Title: Homo sapiens TRIM41, E3 ubiquitin-protein ligase TRIM41 [Q8WV44]

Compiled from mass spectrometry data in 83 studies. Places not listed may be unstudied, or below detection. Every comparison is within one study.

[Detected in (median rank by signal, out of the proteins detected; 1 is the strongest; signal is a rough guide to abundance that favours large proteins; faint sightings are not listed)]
- choroid plexus organoids	#2000 of 6300 (1 study)
- MAST109 cells	#2900 of 8700 (1 study)
- KCNR cells	#3000 of 8700 (1 study)
- HEL cells	#2400 of 5500 (1 study)
- Mast97 cells	#3300 of 8700 (1 study)
- HCT116 cells	#3600 of 9000 (3 studies, 2300 to 6000)
- MD55A3 cells	#3700 of 7700 (1 study)
- HEK293 cells	#4100 of 9200 (3 studies, 3800 to 4600)
- Flp-In T-REx 293 cells	#4000 of 8300 (1 study)
- RKO cells	#3800 of 7100 (2 studies, 3300 to 4300)
- 1321N1 cells	#4800 of 11000 (1 study)
- NALM-6 cells	#4200 of 8100 (1 study)
- KM12C cells	#3900 of 6800 (1 study)
- A549 cells	#4200 of 7700 (2 studies, 3200 to 5200)
- JJN-3 cells	#4400 of 8400 (1 study)
- NCI-H929 cells	#4500 of 8500 (1 study)
- Jurkat cells	#4200 of 7600 (2 studies, 3800 to 4700)
- CD4+ T cells	#4300 of 7700 (2 studies, 3800 to 4800)
- HEK293 Flp-In cells	#4500 of 8400 (1 study)
- D283 Med cells	#4900 of 9600 (1 study)
- K562 cells	#4400 of 7700 (5 studies, 3900 to 4900)
- HT-29 cells	#4700 of 8300 (2 studies, 2800 to 6600)
- HMy2.C1R cells	#4600 of 7700 (1 study)
- colorectal tumor	#4700 of 8000 (2 studies, 3500 to 5900)
- SW480 cells	#4400 of 6900 (1 study)
- PANC-1 cells	#4900 of 8400 (1 study)
- SK-MEL-2 cells	#4900 of 8000 (1 study)
- PSN1 cells	#5200 of 8900 (1 study)
- MDA-MB-468 cells	#5700 of 11000 (1 study)
- HEK293T cells	#4600 of 7100 (3 studies, 4000 to 6900)
- DAOY cells	#4700 of 7000 (1 study)
- VCaP cells	#4700 of 7100 (1 study)
- SW1463 cells	#5200 of 8600 (1 study)
- cultured cancer cells	#5200 of 8300 (1 study)
- mesangial cells	#4700 of 6800 (1 study)
- OCI-Ly1 cells	#5100 of 7900 (1 study)
- MM.1S cells	#5200 of 8300 (1 study)
- valve interstitial cells	#5000 of 7600 (1 study)
- A2780 cells	#5000 of 7300 (1 study)
- MCF7 cells	#5200 of 7800 (3 studies, 4600 to 5500)
- T-ALL cells	#5000 of 7500 (1 study)
- MIA PaCa-2 cells	#5000 of 7400 (2 studies, 4000 to 6000)
- A375 cells	#5600 of 9000 (1 study)
- SK-MEL-28 cells	#6200 of 11000 (1 study)
- Flp-In 293 cells	#5300 of 7700 (1 study)
- Huh7 cells	#6400 of 11000 (1 study)
- ARPE-19 cells	#5600 of 8300 (1 study)
- LPS141 cells	#5700 of 8200 (1 study)
- T-REx-293 cells	#5900 of 8900 (1 study)
- Merkel cell carcinoma xenograft tumor (Homo sapiens with Mus musculus)	#6500 of 11000 (1 study)
- LS180 cells	#6700 of 11000 (1 study)
- HT-1080 cells	#6200 of 8900 (1 study)

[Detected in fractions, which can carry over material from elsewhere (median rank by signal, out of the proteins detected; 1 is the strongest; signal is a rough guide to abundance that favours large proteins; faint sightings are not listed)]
- red blood cells, membranes	#59 of 440 (1 study)
- red blood cells, membrane vesicles	#73 of 410 (1 study)
- H1299 cells, nuclear inclusions	#760 of 3300 (1 study)

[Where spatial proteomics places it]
- nucleus	NCI-H2009 cells, Flp-In 293 cells

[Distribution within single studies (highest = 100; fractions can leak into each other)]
- HCC1954 cells 100, LCC2 cells 68, MCF7 cells 65, SK-BR-3 cells 65, down to HCC70 cells 45

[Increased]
- embryoid bodies differentiated from human hi12 iPSCs vs human hi12 induced pluripotent stem cells | embryoid bodies vs iPSCs | 1.4x (n=3)
- human HEK293T cells | chronic heat stress 39 °C for 1 day vs 37 °C, wild type | 1.6x (n=3)
- human KOLF2.1J iPSCs differentiated into neurons in culture | day 3 of neuronal differentiation vs undifferentiated iPSCs | 2.9x (n=5)
- human Ff-I01 iPSCs differentiated into hepatocyte-like cells in 2D culture | day 7 of differentiation vs day 0 iPSCs | 1.8x (n=3)
- human Ff-I01 iPSCs differentiated into hepatocyte-like cells in 2D culture | day 9 of differentiation vs day 0 iPSCs | 1.8x (n=3)
- human K029A melanoma cells | chronic BRAF-inhibitor resistant vs parental, both DMSO-treated | 1.8x (n=3)
- human MCF7 breast cancer cells | STARD7 shRNA knockdown vs control shRNA | 1.5x (n=3)
- human MCF7 breast cancer cells | long-term estrogen-deprived (LTED) cells in their own estrogen-free medium vs parental cells in normal medium | 1.7x (n=3)
- human MCF7 breast cancer cells | tamoxifen-resistant (TAMR) cells with 4-hydroxytamoxifen vs parental cells in normal medium | 1.7x (n=3)
- human ReNcell neural stem cells differentiated into neurons | day 3 vs day 0 of neuronal induction, 2D culture | 1.5x (n=2)
- human U251 glioblastoma cells under continuous temozolomide treatment | temozolomide for 3 days vs untreated | 1.9x (n=5)
- human U251 glioblastoma cells under continuous temozolomide treatment | temozolomide for 6 days vs untreated | 2.7x (n=5)
- human U251 glioblastoma cells under continuous temozolomide treatment | temozolomide for 13 days vs untreated | 1.9x (n=5)
- human U251 glioblastoma cells under continuous temozolomide treatment | temozolomide for 21 days vs untreated | 1.8x (n=5)
- human UM-Chor1 chordoma cells expressing Cas9 | TBXT-inhibiting DARPin D4 vs control DARPin E3_5, both with non-targeting sgRNA | 2.2x (n=3)
- human UM-Chor1 chordoma cells expressing Cas9 | TBXT-inhibiting DARPin D4 vs control DARPin E3_5, both with IGFBP3 knockout | 1.6x (n=3)

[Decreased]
- human 22Rv1 prostate cancer cells vs human RWPE-1 benign prostate epithelial cells | 22Rv1 prostate cancer cells vs benign RWPE-1 cells, both in MEM | 3.8x (n=3)
- human A549 cells | influenza A virus infection (18 h) vs mock | 1.6x (n=3)
- human HEK293 cells | COX6B1 knockout vs wild type | quantified only in Wild type (n=3)
- human HEK293T cells | DMAC1 knockout vs wild type | quantified only in wild type (n=3)
- human HEK293T cells | NDUFB10 knockout vs wild type | quantified only in wild type (n=3)
- human HEK293T cells | MARCHF6 knockout vs non-targeting control | 1.5x (n=3)
- human HepG2 hepatoma cells | diclofenac vs DMSO vehicle | 2x (n=3)
- lysosomes isolated by Lyso-IP from human K562 CRISPRi cells (total lysosomal extract) | ATP6V1E1 knockdown vs non-targeting control | 1.5x (n=3)
- human PaTu-8902 pancreatic cancer cells | 5 uM brequinar (7 days) vs DMSO | 1.4x (n=3)
- human PC3 cells | compound T (48 h) vs DMSO | 1.9x (n=3)
- in vitro differentiated human SGBS adipocytes | 10 µM TBBPS vs DMSO (8 days) | 1.8x (n=4)

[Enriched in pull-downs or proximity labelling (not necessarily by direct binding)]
- anti-FLAG pull-downs from human 293GP cells | FLAG-RSK3 pull-down vs empty FLAG vector pull-down | quantified only in FLAG-RSK3 (n=3)
- anti-GFP co-IPs from human HEK293T cells expressing eGFP-tagged proteins | wild-type eGFP-FUS co-IP vs FLAG-eGFP control co-IP | quantified only in WT FUS (n=3)
- anti-GFP co-IPs from human HEK293T cells expressing eGFP-tagged proteins | P525L eGFP-FUS co-IP vs FLAG-eGFP control co-IP | quantified only in P525L FUS (n=3)
- Strep/FLAG-tag pull-downs from human HEK293T cells | LCA5 pull-down vs RAF1 control pull-down, in TTC30A/B double knockout cells | 3.9x (n=4)
- Ni-NTA pull-downs of RNF4-TULIP2 constructs from human U2OS cells | RNF4-TULIP2 pull-down vs RNF4-TULIP2-ΔGG pull-down | quantified only in RNF4-TULIP2 (n=2)

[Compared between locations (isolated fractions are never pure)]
- Homo sapiens CD4+ T cells | nucleus vs cytosol, resting cells | 2.9x higher (n=3)
- Homo sapiens HEK293F cells | nuclear fraction vs cytoplasmic fraction | quantified only in nucleus input (n=4)
- Homo sapiens | HepG2 cells vs PH5CH hepatocytes | 6.2x lower (n=3)
- Homo sapiens | HLE cells vs PH5CH hepatocytes | 4.5x lower (n=3)
- Homo sapiens | HT-29 cells vs iPSCs | 1.3x higher (n=3)
- extracellular vesicles from conditioned medium of human Jurkat cells | 30,000 g pellet vs 10,000 g pellet | 2.9x lower (n=3)
- extracellular vesicles from conditioned medium of human Jurkat cells | 100,000 g pellet vs 10,000 g pellet | 8.6x lower (n=3)

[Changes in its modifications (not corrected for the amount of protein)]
- S315 phosphorylation (Q8WV44): human HCT116 cells | Salmonella infection (30 min) vs uninfected | 2.3x higher (n=3)
- S315 phosphorylation (Q8WV44): human HCT116 cells | Salmonella infection (2 h) vs uninfected | 3x higher (n=3)
- S571 phosphorylation (Q8WV44): human HepG2 cells | 10% serum (10 min) vs untreated | 8.3x lower (n=4)